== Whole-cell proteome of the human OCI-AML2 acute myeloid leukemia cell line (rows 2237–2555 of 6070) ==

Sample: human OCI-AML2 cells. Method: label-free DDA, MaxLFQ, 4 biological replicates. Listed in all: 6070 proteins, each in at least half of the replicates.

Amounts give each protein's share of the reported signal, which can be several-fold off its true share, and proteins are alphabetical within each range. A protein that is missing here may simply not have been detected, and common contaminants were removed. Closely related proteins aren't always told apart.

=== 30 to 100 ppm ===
AAAS
AATF
ABI1
ABR
ACOX1
ADD1
AGO2
AIF1
AK4
AKAP9
ALCAM
ANKFY1
ARF5
ARHGEF7
ARID2
ARPC1A
ASAP1
ASF1B
ASH2L
ATF1
ATM
ATP5ME
ATP6V0D1
BACC1
BCKDHA
BPTF
BRAT1
C8orf33
CARM1
CASP3
CCDC6
CCDC88B
CD180
CD33
CD63
CD74
CEBPA
CGGBP1
CGREF1
CHCHD4
CHID1
CHMP1A
CHMP7
CIRBP
CISD1
COA7
COPS6
COX6A1
CRNKL1
CROCC
CRYBG1
CSTF1
CSTF2
CTDP1
CTSS
CUL5
CUTA
CWC15
CWC22
CYB5R1
DAD1
DCAF1
DCAF13
DCAF7
DDX10
DDX51
DHCR24
DHFR
DICER1
DIMT1
DNAJB12
DOHH
DOP1B
DPP9
DRAP1
EDC3
ELP3
EML3
ENOPH1
ERMP1
ETFDH
ETV6
EXOC2
EXOC3
EXOC5
EXOSC8
EXOSC9
FAF1
FAM50A
FECH
FGD3
FHOD1
FKBP15
FLI1
FNTA
FRG1
GAA
GABARAPL2
GATAD2B
GBA1
GGT1
GID8
GLA
GLIPR2
GLRX
GLRX5
GMDS
GMPPA
GNB2
GNE
GNL1
GOLPH3
GPX7
GSK3B
GSTM1
GTF2B
GTF3C4
GYG1
HAGH
HEXIM1
HMGN5
HOOK3
HPDL
HSPA14
HSPBP1
HTT
IL16
INPPL1
INTS1
INTS13
IPO11
IPO8
ITGA5
ITGA6
ITGB5
KPNA6
KRR1
LANCL1
LARS2
LAS1L
LEMD2
LEO1
LRCH4
LRRC8C
LSG1
LSM3
LUC7L
MAP4K4
MAP7D3
MAPKAPK3
MAPRE2
MCTS1
METTL13
MGST1
MORC3
MPP1
MRPL1
MRPL39
MRPS34
MSRA
MT2A/MT1G
MTA1
MTM1
MTPAP
MTX2
MYO5A
NAPG
NBEAL2
NBN
NCBP3
NCDN
NCF1/NCF1B/NCF1C
NCF2
NDUFA6
NDUFAF2
NDUFB5
NDUFB9
NELFA
NFS1
NSDHL
NUBP1
NUMB
NUSAP1
NVL
PCID2
PELO
PFDN4
PGM3
PGRMC2
PHRF1
PI4KA
PIGS
PIK3AP1
PIK3R1
PIK3R4
PIP4K2A
PLAUR
PMVK
PNPO
POFUT1
POGZ
POLA2
POLR1D
POLR1E
POLR1G
POMP
PPCS
PPIG
PPIH
PPM1F
PPP1CC
PPP1R14B
PPWD1
PRIM1
PRKACB
PRP4K
PRRC1
PSMB9
PSMD10
PTPRE
RAB18
RABEP1
RAF1
RANBP3
RANBP9
RASSF2
RBM12B
RELA
RIC8A
RILPL2
RMC1
RNF113A
RNF213
RPRD1A
RPRD2
RRP7A
RRP8
RSF1
RTF2
RUNX1
SBNO1
SCPEP1
SDAD1
SEC23A
SEH1L
SELPLG
SERF2
SERPINB10
SETD3
SETX
SHOC2
SKIC2
SKIC3
SLC38A10
SLFN11
SMARCB1
SMPD4
SNF8
SPC24
SPR
SRSF4
SSR3
STAT6
STAU2
STK24
STOM
STXBP3
TACC1
TCIRG1
TDRD7
TELO2
TEX10
THUMPD1
TIA1
TLR2
TMA16
TMCO1
TMED4
TMT1B
TNFAIP8L2
TNS3
TOE1
TP53RK
TRAPPC3
TRAPPC8
TUBB4A
TXLNG
TXN2
TYROBP
UBE2J1
UBE3A
UBL5
UFD1
UQCR10
USP19
UTP15
UTP18
VAPB
VIRMA
VPS25
VPS4A
WAC
WASF2
WASHC4
WDR33
WDR46
WDR74
WIPF1
WRNIP1
WTAP
XRN1
YME1L1
ZC3H7A
ZC3HC1
ZCCHC8
ZNF143
ZNF326
ZNF516
ZNF598